# SMX4 (LSM complex subunit LSM3), Candida albicans

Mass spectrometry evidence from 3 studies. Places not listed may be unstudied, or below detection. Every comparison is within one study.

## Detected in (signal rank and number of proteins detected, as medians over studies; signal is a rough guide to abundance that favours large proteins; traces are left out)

- cultured cells | no. 1400 of 3600 (3 studies, 1100 to 1700)

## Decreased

- gid4 deletion vs wild type, 15 min copper stress [Candida albicans cells]: 1.9x (n=3)
- 15 min copper stress vs before copper, wild type [Candida albicans cells]: 1.9x (n=3)